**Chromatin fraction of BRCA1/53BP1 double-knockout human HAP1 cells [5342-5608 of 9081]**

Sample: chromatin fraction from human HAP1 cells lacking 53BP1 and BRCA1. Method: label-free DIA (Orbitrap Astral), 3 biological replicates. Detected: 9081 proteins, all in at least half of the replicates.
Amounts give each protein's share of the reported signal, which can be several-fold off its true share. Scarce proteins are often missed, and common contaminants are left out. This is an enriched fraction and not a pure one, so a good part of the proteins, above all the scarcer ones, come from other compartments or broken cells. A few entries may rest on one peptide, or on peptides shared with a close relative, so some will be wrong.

symbol	protein_id	protein	share (ppm)	detected_in
MAFF	Q9ULX9	Transcription factor MafF	7.1	3/3
PPP1R12C	Q9BZL4	Protein phosphatase 1 regulatory subunit 12C	7.1	3/3
PLEKHA2	Q9HB19	Pleckstrin homology domain-containing family A member 2	7.1	3/3
TM2D1	Q9BX74	TM2 domain-containing protein 1	7.1	3/3
ARL15	Q9NXU5	ADP-ribosylation factor-like protein 15	7.1	3/3
UQCC3	Q6UW78	Ubiquinol-cytochrome-c reductase complex assembly factor 3	7.1	3/3
BAP1	Q92560	Ubiquitin carboxyl-terminal hydrolase BAP1	7.1	3/3
MVB12A	Q96EY5	Multivesicular body subunit 12A	7.1	3/3
MGAT4B	Q9UQ53	Alpha-1,3-mannosyl-glycoprotein 4-beta-N-acetylglucosaminyltransferase B	7.1	3/3
ZNRD2	O60232	Protein ZNRD2	7.1	3/3
ZBTB8OS	Q8IWT0	Protein archease	7.1	3/3
COX20	Q5RI15	Cytochrome c oxidase assembly protein COX20, mitochondrial	7	3/3
GPCPD1	Q9NPB8	Glycerophosphocholine phosphodiesterase GPCPD1	7	3/3
ARMH3	Q5T2E6	Armadillo-like helical domain-containing protein 3	7	3/3
E2F6	O75461	Transcription factor E2F6	7	3/3
NT5C2	P49902	Cytosolic purine 5'-nucleotidase	7	3/3
WDR83	Q9BRX9	WD repeat domain-containing protein 83	7	3/3
MIEN1	Q9BRT3	Migration and invasion enhancer 1	7	3/3
ATXN7L3B	Q96GX2	Ataxin-7-like protein 3B	7	3/3
SEC16A	O15027	Protein transport protein Sec16A	7	3/3
ASB6	Q9NWX5	Ankyrin repeat and SOCS box protein 6	7	3/3
DFFB	O76075	DNA fragmentation factor subunit beta	7	3/3
MCRIP1	C9JLW8	Mapk-regulated corepressor-interacting protein 1	7	3/3
PIP5K1C/PIP5K1A/PIPSL	O60331	Phosphatidylinositol 4-phosphate 5-kinase type-1 gamma	7	3/3
NBEA	Q8NFP9	Neurobeachin	7	3/3
DDX11L8	A8MPP1	Putative ATP-dependent DNA helicase DDX11-like protein 8	7	3/3
UBE2Q1/UBE2Q2	Q7Z7E8	Ubiquitin-conjugating enzyme E2 Q1	7	3/3
DPY19L3	Q6ZPD9	Protein C-mannosyl-transferase DPY19L3	6.9	3/3
KIT	P10721	Mast/stem cell growth factor receptor Kit	6.9	3/3
GCNT1	Q02742	Beta-1,3-galactosyl-O-glycosyl-glycoprotein beta-1,6-N-acetylglucosaminyltransferase	6.9	3/3
TMEM164	Q5U3C3	Transmembrane protein 164	6.9	3/3
TTC7B	Q86TV6	Tetratricopeptide repeat protein 7B	6.9	3/3
KDM1B	Q8NB78	Lysine-specific histone demethylase 2	6.9	3/3
CEP55	Q53EZ4	Centrosomal protein of 55 kDa	6.9	3/3
SLAIN2	Q9P270	SLAIN motif-containing protein 2	6.9	3/3
STOML1	Q9UBI4	Stomatin-like protein 1	6.9	3/3
SLC7A6OS	Q96CW6	Probable RNA polymerase II nuclear localization protein SLC7A6OS	6.9	3/3
GEMIN6	Q8WXD5	Gem-associated protein 6	6.9	3/3
TMEM161B	Q8NDZ6	Transmembrane protein 161B	6.9	3/3
GAK	O14976	Cyclin-G-associated kinase	6.9	3/3
BLTP3A	Q6BDS2	Bridge-like lipid transfer protein family member 3A	6.9	3/3
SPG7	Q9UQ90	Mitochondrial inner membrane m-AAA protease component paraplegin	6.9	3/3
ARL5B/ARL5A	Q96KC2	ADP-ribosylation factor-like protein 5B	6.9	3/3
MFSD1	Q9H3U5	Lysosomal dipeptide transporter MFSD1	6.9	3/3
CHEK2	O96017	Serine/threonine-protein kinase Chk2	6.9	3/3
PEA15	Q15121	Astrocytic phosphoprotein PEA-15	6.9	3/3
ELOVL1	Q9BW60	Very long chain fatty acid elongase 1	6.9	3/3
ATP2B2	Q01814	Plasma membrane calcium-transporting ATPase 2	6.9	3/3
LRRC49	Q8IUZ0	Leucine-rich repeat-containing protein 49	6.9	3/3
AGAP3	Q96P47	Arf-GAP with GTPase, ANK repeat and PH domain-containing protein 3	6.9	3/3
PANK4	Q9NVE7	4'-phosphopantetheine phosphatase	6.9	3/3
KDM4B	O94953	Lysine-specific demethylase 4B	6.8	3/3
TTC21B	Q7Z4L5	Tetratricopeptide repeat protein 21B	6.8	3/3
TRPT1	Q86TN4	tRNA 2'-phosphotransferase 1	6.8	3/3
URI1	O94763	Unconventional prefoldin RPB5 interactor 1	6.8	3/3
TBK1	Q9UHD2	Serine/threonine-protein kinase TBK1	6.8	3/3
NRXN1	Q9ULB1	Neurexin-1	6.8	3/3
EXOC7	Q9UPT5	Exocyst complex component 7	6.8	3/3
DHX34	Q14147	Probable ATP-dependent RNA helicase DHX34	6.8	3/3
CHEK1	O14757	Serine/threonine-protein kinase Chk1	6.8	3/3
PIP4P2	Q8N4L2	Type 2 phosphatidylinositol 4,5-bisphosphate 4-phosphatase	6.8	3/3
ARRB1	P49407	Beta-arrestin-1	6.8	3/3
CRABP2	P29373	Cellular retinoic acid-binding protein 2	6.8	3/3
ANAPC2	Q9UJX6	Anaphase-promoting complex subunit 2	6.8	3/3
SIAE	Q9HAT2	Sialate O-acetylesterase	6.8	3/3
ANKMY2	Q8IV38	Ankyrin repeat and MYND domain-containing protein 2	6.8	3/3
DOCK9	Q9BZ29	Dedicator of cytokinesis protein 9	6.8	3/3
RPP25L	Q8N5L8	Ribonuclease P protein subunit p25-like protein	6.8	3/3
POLR2J/POLR2J2/POLR2J3	P52435	DNA-directed RNA polymerase II subunit RPB11-a	6.8	3/3
CCDC85B	Q15834	Coiled-coil domain-containing protein 85B	6.8	3/3
ZNRF2	Q8NHG8	E3 ubiquitin-protein ligase ZNRF2	6.8	3/3
THAP11	Q96EK4	THAP domain-containing protein 11	6.8	3/3
GGT7	Q9UJ14	Glutathione hydrolase 7	6.8	3/3
WDCP	Q9H6R7	WD repeat and coiled-coil-containing protein	6.8	3/3
WWOX	Q9NZC7	WW domain-containing oxidoreductase	6.8	3/3
ACTR8	Q9H981	Actin-related protein 8	6.8	3/3
CNOT2	Q9NZN8	CCR4-NOT transcription complex subunit 2	6.8	3/3
ASCC1	Q8N9N2	Activating signal cointegrator 1 complex subunit 1	6.8	3/3
RAB11FIP2	Q7L804	Rab11 family-interacting protein 2	6.8	3/3
UHRF2	Q96PU4	E3 ubiquitin-protein ligase UHRF2	6.8	3/3
CLIP1	P30622	CAP-Gly domain-containing linker protein 1	6.8	3/3
CYB561D2	O14569	Transmembrane reductase CYB561D2	6.8	3/3
CEP170B	Q9Y4F5	Centrosomal protein of 170 kDa protein B	6.8	3/3
SH3GL3	Q99963	Endophilin-A3	6.8	3/3
GRIP1	Q9Y3R0	Glutamate receptor-interacting protein 1	6.7	3/3
TADA3	O75528	Transcriptional adapter 3	6.7	3/3
CGNL1	Q0VF96	Cingulin-like protein 1	6.7	3/3
TJAP1	Q5JTD0	Tight junction-associated protein 1	6.7	3/3
PI4K2B	Q8TCG2	Phosphatidylinositol 4-kinase type 2-beta	6.7	3/3
PHF1	O43189	PHD finger protein 1	6.7	3/3
LIX1L	Q8IVB5	LIX1-like protein	6.7	3/3
USP6NL	Q92738	USP6 N-terminal-like protein	6.7	3/3
SPTY2D1	Q68D10	Protein SPT2 homolog	6.7	3/3
DIAPH3	Q9NSV4	Protein diaphanous homolog 3	6.7	3/3
MREG	Q8N565	Melanoregulin	6.7	3/3
YIPF3	Q9GZM5	Protein YIPF3	6.7	3/3
IGSF8	Q969P0	Immunoglobulin superfamily member 8	6.7	3/3
ATE1	O95260	Arginyl-tRNA--protein transferase 1	6.7	3/3
DCTN5	Q9BTE1	Dynactin subunit 5	6.7	3/3
RAPGEF6/RAPGEF2	Q8TEU7	Rap guanine nucleotide exchange factor 6	6.7	3/3
CBL	P22681	E3 ubiquitin-protein ligase CBL	6.7	3/3
VIPAS39	Q9H9C1	Spermatogenesis-defective protein 39 homolog	6.7	3/3
AGPAT4	Q9NRZ5	1-acyl-sn-glycerol-3-phosphate acyltransferase delta	6.7	3/3
ARSB	P15848	Arylsulfatase B	6.7	3/3
PLPP1	O14494	Phospholipid phosphatase 1	6.7	3/3
S100A9	P06702	Protein S100-A9	6.7	3/3
ASCC2	Q9H1I8	Activating signal cointegrator 1 complex subunit 2	6.7	3/3
RNF141	Q8WVD5	RING finger protein 141	6.7	2/3
ACY1	Q03154	Aminoacylase-1	6.7	3/3
ARID3A	Q99856	AT-rich interactive domain-containing protein 3A	6.7	3/3
DVL3/DVL1/DVL1P1	Q92997	Segment polarity protein dishevelled homolog DVL-3	6.6	3/3
SLC39A9	Q9NUM3	Zinc transporter ZIP9	6.6	3/3
CDK10	Q15131	Cyclin-dependent kinase 10	6.6	3/3
TSC22D4	Q9Y3Q8	TSC22 domain family protein 4	6.6	3/3
TOR3A	Q9H497	Torsin-3A	6.6	3/3
METTL15/METTL15P1	A6NJ78	12S rRNA N(4)-cytidine methyltransferase METTL15	6.6	3/3
BTBD1	Q9H0C5	BTB/POZ domain-containing protein 1	6.6	3/3
MB21D2	Q8IYB1	Nucleotidyltransferase MB21D2	6.6	3/3
GNB1L	Q9BYB4	Guanine nucleotide-binding protein subunit beta-like protein 1	6.6	3/3
MED30	Q96HR3	Mediator of RNA polymerase II transcription subunit 30	6.6	3/3
ABHD3	Q8WU67	Phospholipase ABHD3	6.6	2/3
CXXC1	Q9P0U4	CXXC-type zinc finger protein 1	6.6	3/3
CRADD	P78560	Death domain-containing protein CRADD	6.6	3/3
TRMT1	Q9NXH9	tRNA (guanine(26)-N(2))-dimethyltransferase	6.6	3/3
GBE1	Q04446	1,4-alpha-glucan-branching enzyme	6.6	3/3
ABCC5	O15440	ATP-binding cassette sub-family C member 5	6.6	3/3
PHKA2	P46019	Phosphorylase b kinase regulatory subunit alpha, liver isoform	6.6	3/3
NOP53	Q9NZM5	Ribosome biogenesis protein NOP53	6.6	3/3
DESI2	Q9BSY9	Deubiquitinase DESI2	6.6	3/3
AMZ2	Q86W34	Archaemetzincin-2	6.6	3/3
USP16	Q9Y5T5	Ubiquitin carboxyl-terminal hydrolase 16	6.6	3/3
TPST1	O60507	Protein-tyrosine sulfotransferase 1	6.6	3/3
SLC43A1	O75387	Large neutral amino acids transporter small subunit 3	6.6	3/3
BIRC5	O15392	Baculoviral IAP repeat-containing protein 5	6.6	3/3
GNAO1	P09471	Guanine nucleotide-binding protein G(o) subunit alpha	6.6	3/3
NCKIPSD	Q9NZQ3	NCK-interacting protein with SH3 domain	6.6	3/3
AKAP11	Q9UKA4	A-kinase anchor protein 11	6.6	3/3
CCDC90B	Q9GZT6	Coiled-coil domain-containing protein 90B, mitochondrial	6.6	3/3
AAK1	Q2M2I8	AP2-associated protein kinase 1	6.6	3/3
SALL2	Q9Y467	Sal-like protein 2	6.6	3/3
CLDN3	O15551	Claudin-3	6.5	3/3
TMT1B	Q6UX53	Thiol S-methyltransferase TMT1B	6.5	3/3
SATB2	Q9UPW6	DNA-binding protein SATB2	6.5	3/3
PHF19	Q5T6S3	PHD finger protein 19	6.5	3/3
ANAPC10	Q9UM13	Anaphase-promoting complex subunit 10	6.5	3/3
ELK1	P19419	ETS domain-containing protein Elk-1	6.5	3/3
UBL7	Q96S82	Ubiquitin-like protein 7	6.5	3/3
FUCA2	Q9BTY2	Plasma alpha-L-fucosidase	6.5	3/3
REEP6	Q96HR9	Receptor expression-enhancing protein 6	6.5	3/3
NCOA7	Q8NI08	Nuclear receptor coactivator 7	6.5	3/3
PRUNE1	Q86TP1	Exopolyphosphatase PRUNE1	6.5	3/3
SFXN5	Q8TD22	Sideroflexin-5	6.5	3/3
TBC1D13	Q9NVG8	TBC1 domain family member 13	6.5	3/3
IFT25	Q9Y547	Intraflagellar transport protein 25 homolog	6.5	3/3
S100A8	P05109	Protein S100-A8	6.5	3/3
DHPS	P49366	Deoxyhypusine synthase	6.5	3/3
GMPPA	Q96IJ6	Mannose-1-phosphate guanylyltransferase regulatory subunit alpha	6.5	3/3
ZNF597	Q96LX8	Zinc finger protein 597	6.5	3/3
NSUN6	Q8TEA1	tRNA (cytosine(72)-C(5))-methyltransferase NSUN6	6.5	3/3
NEPRO	Q6NW34	Nucleolus and neural progenitor protein	6.5	3/3
VSIG10	Q8N0Z9	V-set and immunoglobulin domain-containing protein 10	6.5	3/3
RNF138	Q8WVD3	E3 ubiquitin-protein ligase RNF138	6.5	3/3
NUDT2	P50583	Bis(5'-nucleosyl)-tetraphosphatase [asymmetrical]	6.5	3/3
ARHGEF40	Q8TER5	Rho guanine nucleotide exchange factor 40	6.5	3/3
COMMD7	Q86VX2	COMM domain-containing protein 7	6.5	3/3
CDC7	O00311	Cell division cycle 7-related protein kinase	6.4	3/3
DCAF8	Q5TAQ9	DDB1- and CUL4-associated factor 8	6.4	3/3
SGCE	O43556	Epsilon-sarcoglycan	6.4	3/3
OTULIN	Q96BN8	Ubiquitin thioesterase otulin	6.4	3/3
C15orf40	Q8WUR7	UPF0235 protein C15orf40	6.4	3/3
BUB1	O43683	Mitotic checkpoint serine/threonine-protein kinase BUB1	6.4	3/3
WRAP73	Q9P2S5	WD repeat-containing protein WRAP73	6.4	3/3
ZNF24	P17028	Zinc finger protein 24	6.4	3/3
RNF181	Q9P0P0	E3 ubiquitin-protein ligase RNF181	6.4	3/3
ABHD15	Q6UXT9	Protein ABHD15	6.4	3/3
FDX2	Q6P4F2	Ferredoxin-2, mitochondrial	6.4	3/3
FBXO2	Q9UK22	F-box only protein 2	6.4	3/3
GID8	Q9NWU2	Glucose-induced degradation protein 8 homolog	6.4	3/3
ASPM	Q8IZT6	Abnormal spindle-like microcephaly-associated protein	6.4	3/3
TDP2	O95551	Tyrosyl-DNA phosphodiesterase 2	6.4	3/3
TPMT	P51580	Thiopurine S-methyltransferase	6.4	3/3
SOS1	Q07889	Son of sevenless homolog 1	6.4	3/3
TOMM40L	Q969M1	Mitochondrial import receptor subunit TOM40B	6.4	3/3
VAMP2	P63027	Vesicle-associated membrane protein 2	6.4	3/3
BBX	Q8WY36	HMG box transcription factor BBX	6.4	3/3
PLD2	O14939	Phospholipase D2	6.4	3/3
FAM171B	Q6P995	Protein FAM171B	6.4	3/3
ESCO2	Q56NI9	N-acetyltransferase ESCO2	6.4	3/3
VCPIP1	Q96JH7	Deubiquitinating protein VCPIP1	6.4	3/3
ALKBH2	Q6NS38	DNA oxidative demethylase ALKBH2	6.4	3/3
USP20	Q9Y2K6	Ubiquitin carboxyl-terminal hydrolase 20	6.4	3/3
MID1IP1	Q9NPA3	Mid1-interacting protein 1	6.4	3/3
NCOA6	Q14686	Nuclear receptor coactivator 6	6.4	3/3
KANK1	Q14678	KN motif and ankyrin repeat domain-containing protein 1	6.4	3/3
FRA10AC1	Q70Z53	Protein FRA10AC1	6.3	3/3
TRAF3IP1	Q8TDR0	TRAF3-interacting protein 1	6.3	3/3
POU3F2/POU3F3/POU3F1	P20265	POU domain, class 3, transcription factor 2	6.3	3/3
PMS1	P54277	PMS1 protein homolog 1	6.3	3/3
TRPM7	Q96QT4	Transient receptor potential cation channel subfamily M member 7	6.3	3/3
MIOS	Q9NXC5	GATOR2 complex protein MIOS	6.3	3/3
NLRX1	Q86UT6	NLR family member X1	6.3	3/3
CMTM3	Q96MX0	CKLF-like MARVEL transmembrane domain-containing protein 3	6.3	3/3
KBTBD6/KBTBD7	Q86V97	Kelch repeat and BTB domain-containing protein 6	6.3	3/3
NSMAF	Q92636	Protein FAN	6.3	3/3
NFKB1	P19838	Nuclear factor NF-kappa-B p105 subunit	6.3	3/3
NCR3LG1	Q68D85	Natural cytotoxicity triggering receptor 3 ligand 1	6.3	3/3
HPS6	Q86YV9	BLOC-2 complex member HPS6	6.3	3/3
PTCD2	Q8WV60	Pentatricopeptide repeat-containing protein 2, mitochondrial	6.3	3/3
HMG20B	Q9P0W2	SWI/SNF-related matrix-associated actin-dependent regulator of chromatin subfamily E member 1-related	6.3	3/3
XYLT2	Q9H1B5	Xylosyltransferase 2	6.3	3/3
SPRTN	Q9H040	DNA-dependent metalloprotease SPRTN	6.3	3/3
HTT	P42858	Huntingtin	6.3	3/3
SPO11	Q9Y5K1	Meiotic recombination protein SPO11	6.3	2/3
IGFBP2	P18065	Insulin-like growth factor-binding protein 2	6.3	3/3
PEX2	P28328	Peroxisome biogenesis factor 2	6.3	3/3
HELQ	Q8TDG4	Helicase POLQ-like	6.3	3/3
ABCB1	P08183	ATP-dependent translocase ABCB1	6.3	3/3
ACAD10	Q6JQN1	Acyl-CoA dehydrogenase family member 10	6.2	3/3
CRLF3	Q8IUI8	Cytokine receptor-like factor 3	6.2	3/3
DHDDS	Q86SQ9	Dehydrodolichyl diphosphate synthase complex subunit DHDDS	6.2	3/3
TATDN2	Q93075	3'-5' RNA nuclease TATDN2	6.2	3/3
SCPEP1	Q9HB40	Retinoid-inducible serine carboxypeptidase	6.2	3/3
EML1	O00423	Echinoderm microtubule-associated protein-like 1	6.2	3/3
ACOX3	O15254	Peroxisomal acyl-coenzyme A oxidase 3	6.2	3/3
MGRN1	O60291	E3 ubiquitin-protein ligase MGRN1	6.2	3/3
SLC38A7	Q9NVC3	Sodium-coupled neutral amino acid transporter 7	6.2	3/3
MBIP	Q9NS73	MAP3K12-binding inhibitory protein 1	6.2	3/3
CCS	O14618	Copper chaperone for superoxide dismutase	6.2	3/3
FAM83D	Q9H4H8	Protein FAM83D	6.2	3/3
ASPSCR1	Q9BZE9	Tether containing UBX domain for GLUT4	6.2	3/3
RPL37A	P61513	Large ribosomal subunit protein eL43	6.2	3/3
KIF1B	O60333	Kinesin-like protein KIF1B	6.2	3/3
ACSL6	Q9UKU0	Long-chain-fatty-acid--CoA ligase 6	6.2	3/3
TMEM248	Q9NWD8	Transmembrane protein 248	6.2	3/3
DNAJC21	Q5F1R6	DnaJ homolog subfamily C member 21	6.2	3/3
BICRA	Q9NZM4	BRD4-interacting chromatin-remodeling complex-associated protein	6.2	3/3
CERS1	P27544	Ceramide synthase 1	6.2	3/3
ARHGAP11A/ARHGAP11B	Q6P4F7	Rho GTPase-activating protein 11A	6.2	3/3
GCLM	P48507	Glutamate--cysteine ligase regulatory subunit	6.2	3/3
LSM11	P83369	U7 snRNA-associated Sm-like protein LSm11	6.2	3/3
C2CD3	Q4AC94	C2 domain-containing protein 3	6.2	3/3
YPEL5	P62699	Protein yippee-like 5	6.2	3/3
BCAR1	P56945	Breast cancer anti-estrogen resistance protein 1	6.2	3/3
TLE5	Q08117	TLE family member 5	6.2	3/3
NADSYN1	Q6IA69	Glutamine-dependent NAD(+) synthetase	6.2	3/3
FSD1	Q9BTV5	Fibronectin type III and SPRY domain-containing protein 1	6.1	3/3
PEX10	O60683	Peroxisome biogenesis factor 10	6.1	3/3
SMG5	Q9UPR3	Nonsense-mediated mRNA decay factor SMG5	6.1	3/3
CACUL1	Q86Y37	CDK2-associated and cullin domain-containing protein 1	6.1	3/3
WDR25	Q64LD2	WD repeat-containing protein 25	6.1	3/3
TMEM160	Q9NX00	Transmembrane protein 160	6.1	3/3
KIAA0319L	Q8IZA0	Dyslexia-associated protein KIAA0319-like protein	6.1	3/3
UBN2	Q6ZU65	Ubinuclein-2	6.1	3/3
MTERF4	Q7Z6M4	Transcription termination factor 4, mitochondrial	6.1	3/3
C11orf54	Q9H0W9	Ester hydrolase C11orf54	6.1	3/3
ZNF580	Q9UK33	Zinc finger protein 580	6.1	3/3
TMEM268	Q5VZI3	Transmembrane protein 268	6.1	3/3
WNT5A	P41221	Protein Wnt-5a	6.1	3/3
ADAM22	Q9P0K1	Disintegrin and metalloproteinase domain-containing protein 22	6.1	3/3
TRERF1	Q96PN7	Transcriptional-regulating factor 1	6.1	3/3
TRMT2B	Q96GJ1	tRNA (uracil-5-)-methyltransferase homolog B	6.1	3/3
ANKRD46	Q86W74	Ankyrin repeat domain-containing protein 46	6.1	3/3
PDZD8	Q8NEN9	PDZ domain-containing protein 8	6.1	3/3
RNF149	Q8NC42	E3 ubiquitin-protein ligase RNF149	6.1	3/3
POC1A	Q8NBT0	POC1 centriolar protein homolog A	6.1	3/3
HAUS3	Q68CZ6	HAUS augmin-like complex subunit 3	6.1	3/3
FRYL	O94915	Protein furry homolog-like	6.1	3/3